Title: SPON2 (Spondin-2) in Homo sapiens

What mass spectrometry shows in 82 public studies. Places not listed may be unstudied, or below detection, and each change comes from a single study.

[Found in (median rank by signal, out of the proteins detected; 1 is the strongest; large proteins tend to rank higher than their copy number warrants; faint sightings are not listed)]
seminal plasma	no. 54 of 780 (1 study)
semen	no. 140 of 1300 (2 studies, 58 to 220)
VCaP cells	no. 820 of 6300 (2 studies, 680 to 960)
amniotic fluid	no. 450 of 1700 (2 studies, 400 to 500)
outer annulus fibrosus	no. 500 of 1500 (1 study)
inner annulus fibrosus	no. 420 of 970 (1 study)
nucleus pulposus	no. 420 of 830 (1 study)
prostate	no. 880 of 2500 (2 studies, 780 to 980)
LNCaP cells	no. 1200 of 5000 (8 studies, middle half 1200 to 1900)
menstrual blood-derived mesenchymal stem cells	no. 650 of 1300 (1 study)
NP/inner annulus fibrosus	no. 570 of 990 (1 study)
cerebrospinal fluid	no. 730 of 1500 (4 studies, 630 to 940)
prostate tumor orthograft (Homo sapiens with Mus musculus)	no. 1000 of 2700 (1 study)
aortic valve	no. 1400 of 3800 (1 study)
BT-549 cells	no. 1800 of 5400 (2 studies, 1200 to 2400)
pleura	no. 2000 of 5500 (1 study)
placenta barrier model	no. 2300 of 7000 (1 study)
sperm	no. 2000 of 4500 (6 studies, 200 to 4100)
IMR-90 cells	no. 2800 of 7500 (1 study)
sonicate fluid	no. 1800 of 2700 (1 study)
pancreatic tumor	no. 3700 of 8200 (2 studies)
D283 Med cells	no. 4500 of 9600 (1 study)
hepatic stellate cells	no. 3800 of 6400 (1 study)
dermal fibroblasts	no. 4000 of 6700 (2 studies, 3500 to 4500)
liver spheroids	no. 4000 of 5900 (1 study)
breast	no. 4600 of 7300 (1 study)
lung	no. 5000 of 8800 (1 study)
cholangiocytes	no. 4800 of 7500 (1 study)
medulloblastoma	no. 5200 of 8200 (1 study)
medulloblastoma tumor	no. 5200 of 8300 (1 study)
SK-MEL-28 cells	no. 7500 of 11000 (1 study)

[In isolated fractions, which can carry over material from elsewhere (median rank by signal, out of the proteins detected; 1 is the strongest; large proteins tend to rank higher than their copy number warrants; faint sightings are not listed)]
LNCaP cells, extracellular vesicles	no. 5 of 3800 (1 study)
BT-549 cells, extracellular vesicles	no. 14 of 110 (1 study)
mesenchymal stem cells, culture medium	no. 41 of 950 (1 study)
amniotic mesenchymal stem cells, culture medium	no. 42 of 970 (1 study)
adipose-derived mesenchymal stromal cells, culture medium	no. 140 of 3700 (2 studies, 120 to 160)
Wharton's jelly mesenchymal stem cells, culture medium	no. 33 of 120 (1 study)
stem cells from human exfoliated deciduous teeth, culture medium	no. 160 of 2100 (1 study)
adipose-derived stem cells, culture medium	no. 90 of 700 (1 study)
endometrial stromal cells, culture medium	no. 91 of 620 (1 study)
amniotic fluid, extracellular vesicles	no. 230 of 3400 (3 studies, 180 to 230)
pancreatic stellate cells, culture medium	no. 190 of 2100 (1 study)
seminal plasma, extracellular vesicles	no. 120 of 720 (1 study)
adipocytes, culture medium	no. 190 of 1600 (1 study)
fibroblasts, culture medium	no. 130 of 620 (1 study)
HaCaT cells, culture medium	no. 200 of 1200 (2 studies, 190 to 210)
MHCCLM3 cells, extracellular vesicles	no. 250 of 1500 (1 study)
cancer-associated fibroblasts, culture medium	no. 330 of 2300 (2 studies, 79 to 590)
urine, extracellular vesicles	no. 340 of 2300 (2 studies, 150 to 520)
MHCC97L cells, extracellular vesicles	no. 320 of 1500 (1 study)
BxPC-3 cells, culture medium	no. 420 of 2600 (1 study)
PC-3 cells, extracellular vesicles	no. 690 of 3600 (1 study)
ASC52telo cells, extracellular vesicles	no. 860 of 3700 (1 study)
nasal epithelial cells, mucus	no. 1100 of 4000 (1 study)
bronchial epithelial cells, mucus	no. 1200 of 4000 (1 study)
metastatic melanoma tissue, extracellular vesicles	no. 1600 of 6000 (1 study)
IMR-90 cells, soluble fraction	no. 1700 of 7100 (1 study)

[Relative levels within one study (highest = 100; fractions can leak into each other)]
cancer-associated fibroblasts culture medium 100, colorectal cancer cell lines culture medium 24, lung cancer cell lines culture medium 22, pancreatic cancer cell lines culture medium 17
BT-549 cells 100, MCF10A cells 3, MDA-MB-231 cells 3

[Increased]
human BT-549 breast cancer cells vs human MCF-10A breast epithelial cells | BT-549 triple-negative breast cancer cells vs non-tumorigenic MCF-10A cells | 29x (n=9)
primary human intrahepatic cholangiocytes grown in culture | 3 µM Compound X (18 h) vs DMSO vehicle | 1.5x (n=3)
secretome of human fallopian tube secretory epithelial cells expanded in culture from tubal tissue | 5 µM clomiphene citrate (24 h) vs untreated | 1.9x (n=3)
human embryonic stem cell-derived skeletal muscle myotubes (GENEA016 line) differentiated in culture | testosterone, follistatin and myokine cocktail combined vs untreated | 2.1x (n=3)
human embryonic stem cell-derived skeletal muscle myotubes (GENEA016 line) differentiated in culture | follistatin vs untreated | 1.7x (n=3)
human Huh7 hepatoma cells | 10 mM FAC with copper vs untreated | quantified only in 10 mM Cu-FAC (n=4)
NP-40-insoluble fraction of human IMR90 lung fibroblasts | replicative senescent vs proliferative | 2.4x (n=4)
NP-40-insoluble fraction of human IMR90 lung fibroblasts | replicative senescent vs proliferative, both ATP-supplemented | 2.2x (n=4)
NP-40-soluble fraction of human IMR90 lung fibroblasts | replicative senescent vs proliferative | 1.7x (n=4)
NP-40-soluble fraction of human IMR90 lung fibroblasts | replicative senescent vs proliferative, both ATP-supplemented | 1.9x (n=4)
total lysate of human IMR90 lung fibroblasts | replicative senescent vs proliferative | 1.7x (n=4)
proliferative early-passage human IMR90 lung fibroblasts | serum starvation (0.01% FBS, 1 day) vs complete medium | 4.1x (n=3)
human IMR90 lung fibroblasts | replicative senescent vs proliferative cells | 1.5x (n=4)
human IMR90 lung fibroblasts | replicative senescence vs proliferative cells | 1.6x (n=4)
human IMR90 lung fibroblasts | replicative senescence vs proliferative | 1.7x (n=4)
human IMR90 lung fibroblasts | replicative senescence vs proliferative, both treated with 8 uM Bortezomib for 4 h | 1.6x (n=4)
H9 human embryonic stem cells differentiating into induced neurons by NGN2 induction | day 6 vs day 0 of neuronal differentiation | 1.7x (n=2)
H9 human embryonic stem cells differentiating into induced neurons by NGN2 induction | day 8 vs day 0 of neuronal differentiation | 4.2x (n=2)
H9 human embryonic stem cells differentiating into induced neurons by NGN2 induction | day 10 vs day 0 of neuronal differentiation | 5.6x (n=2)
H9 human embryonic stem cells differentiating into induced neurons by NGN2 induction | day 12 vs day 0 of neuronal differentiation | 7.7x (n=2); this study has 2 more such comparisons
human iPSC-derived cells carrying doxycycline-inducible NGN2, cultured feeder-free | day 14 of neuronal induction vs undifferentiated iPSCs | quantified only in Day 14 neurons (n=3)
human LNCaP prostate cancer cells vs human RWPE-1 benign prostate epithelial cells | LNCaP prostate cancer cells vs benign RWPE-1 cells, both in MEM | quantified only in LNCaP (n=3)
human LNCaP cells grown in charcoal-stripped serum medium | 10 nM R1881 vs ethanol vehicle | 3.4x (n=3)
conditioned medium of human pancreatic stellate cells | PDGFB vs DMSO | 1.8x (n=3)
urine of adult people | CKD stage 3 vs healthy controls | 4.1x (n=6)
urine of adult people | CKD stage 5 vs healthy controls | 10x (n=6)
urine of adult people | CKD stage 5 vs CKD stage 1 | 3.8x (n=9)

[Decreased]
amniotic fluid supernatant from human fetal pregnancies | myelomeningocele vs healthy fetuses | 1.8x (n=18)
extracellular vesicles isolated from human amniotic fluid | term vs second trimester gestation | 3x (n=6)
culture medium of human HaCaT keratinocytes | V8 protease (24 h) vs vehicle control | 1.8x (n=5)
human Huh7 hepatoma cells | MERS-CoV infection (24 h) vs mock | 1.5x (n=3)
proliferative early-passage human IMR90 lung fibroblasts | Inflachromene (5 days) vs untreated | 1.8x (n=3)
proliferative early-passage human IMR90 lung fibroblasts | DMAG-17 (3 days) vs untreated | 1.9x (n=3)
H9 human embryonic stem cells differentiating into induced neurons by NGN2 induction | day 4 vs day 0 of neuronal differentiation | 1.4x (n=2)
human induced pluripotent stem cells 201B7 vs human dermal fibroblasts HDF1388 in culture | iPSC 201B7 vs parental dermal fibroblasts | quantified only in Fibroblasts (n=3)
human LNCaP cells | compound T (48 h) vs DMSO | 1.7x (n=3)
conditioned medium of human pancreatic stellate cells | SHP099 vs DMSO | 1.5x (n=3)
conditioned medium of human pancreatic stellate cells | crenolanib vs PDGFB | 1.8x (n=3)
in vitro differentiated human SGBS adipocytes | rosiglitazone vs DMSO (4 days) | 2.2x (n=4)
in vitro differentiated human SGBS adipocytes | rosiglitazone vs DMSO (8 days) | 3.4x (n=3)
in vitro differentiated human SGBS adipocytes | 10 µM TBBPA vs DMSO (8 days) | 3.2x (n=4)
in vitro differentiated human SGBS adipocytes | 10 µM TBBPS vs DMSO (8 days) | 2.3x (n=4); this study has 2 more such comparisons

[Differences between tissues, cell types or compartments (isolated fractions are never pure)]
Homo sapiens culture medium | amniotic mesenchymal stem cell medium vs amniotic epithelial cell medium | 150x higher (n=3)
Homo sapiens culture medium | CAF secretome vs colorectal cancer cell secretome | 4x higher (n=9)
Homo sapiens | subacromial bursa vs supraspinatus tendon | 3.9x lower (n=7)